Escherichia coli znuA High-affinity zinc uptake system protein ZnuA

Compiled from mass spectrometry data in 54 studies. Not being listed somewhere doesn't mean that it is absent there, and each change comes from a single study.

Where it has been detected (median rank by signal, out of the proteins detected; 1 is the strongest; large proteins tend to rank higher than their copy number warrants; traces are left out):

- biofilm [no. 920 of 2400 (1 study)]
- cultured cells (Escherichia coli with Escherichia virus T7) [no. 1100 of 2700 (1 study)]
- cultured cells [no. 920 of 1900 (45 studies, middle half 620 to 1100)]
- cultured cells (Escherichia coli with Escherichia phage hildybeyeler) [no. 1200 of 2400 (1 study)]

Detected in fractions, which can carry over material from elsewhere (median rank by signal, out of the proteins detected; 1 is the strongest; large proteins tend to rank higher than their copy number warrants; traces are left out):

- cultured cells, soluble fraction [no. 21 of 2100 (1 study)]
- culture medium (Escherichia phage lambda with Escherichia coli) [no. 45 of 1500 (1 study)]

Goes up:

- Escherichia coli K-12 cells growing in LB | 90 min outgrowth vs stationary phase (0 min) | 2.6× (n=2)
- extraintestinal pathogenic Escherichia coli strain UTI89 grown in LB to mid-log phase | miaA deletion vs wild type | 1.7× (n=3)
- Escherichia coli K-12 DH5α cells grown in M9LB medium | exponential phase vs lag phase | 1.3× (n=3)
- human SNU-C5 colorectal cancer cells | EPEC-0 infection (2 h) vs uninfected | 13× (n=2)
- human SNU-C5 colorectal cancer cells | EPEC-1 infection (2 h) vs uninfected | 60× (n=2)
- human SNU-C5 colorectal cancer cells | EPEC-2 infection (2 h) vs uninfected | 33× (n=2)
- human SNU-C5 colorectal cancer cells | EPEC-1 TirAA infection (2 h) vs uninfected | 64× (n=2)

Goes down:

- Escherichia coli W3110 Δrha cells carrying a rhamnose-inducible expression vector, grown in LB | periplasmic hGH production (OmpA signal peptide) vs empty vector | quantified only in empty vector (n=3)
- Escherichia coli W3110 Δrha cells carrying a rhamnose-inducible expression vector, grown in LB | periplasmic hGH production (PhoA signal peptide) vs empty vector | quantified only in empty vector (n=3)
- Escherichia coli ATCC 25922 grown to early stationary phase in Mueller-Hinton broth | nitroxoline-resistant mutant M10 vs wild type | 2× (n=4)
- engineered formatotrophic Escherichia coli K4 strains carrying the mevalonate pathway plasmid | evolved K4Me2 vs K4e parental strain, during mevalonate production | 5× (n=4)
- Escherichia coli BW25113 cells grown in M9 minimal medium | glucose plus casamino acids vs glucose only, wild type | 2.1× (n=3)
- Escherichia coli BW25113 cells grown in M9 minimal medium | glucose plus casamino acids vs glucose only, argR deletion | 1.8× (n=3)
- Escherichia coli cells grown in M9 minimal medium | glucose plus casamino acids vs glucose only, strain LY177 | 1.9× (n=3)
- soluble fraction of E. coli delta metC cells grown in minimal medium to stationary phase | Resc4 expression vs natural metC expression | 1.5× (n=3)
- engineered E. coli strain MX203 cultures | 0.5 mM IPTG vs no IPTG, phaB plasmid | 4.8× (n=3)

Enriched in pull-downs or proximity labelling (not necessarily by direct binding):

- pull-downs from Escherichia coli MG1655 lysate with immobilized DXPS-ABP 1 adducts | DXPS-ABP 1 adduct pull-down vs biotin control | 2.5× (n=3, technical repeats)